**Chaetomium thermophilum CTHT_0005900, PCI domain-containing protein [G0RY95]**

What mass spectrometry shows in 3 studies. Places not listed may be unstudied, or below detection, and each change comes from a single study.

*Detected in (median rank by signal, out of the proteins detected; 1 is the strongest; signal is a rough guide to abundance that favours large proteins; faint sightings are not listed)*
- cultured cells  #700 of 5000 (1 study)
- mycelium  #760 of 3700 (1 study)

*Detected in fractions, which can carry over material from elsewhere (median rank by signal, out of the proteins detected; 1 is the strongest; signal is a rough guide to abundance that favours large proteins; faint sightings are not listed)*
- cultured cells, high-molecular-weight SEC fractions  #210 of 3000 (1 study)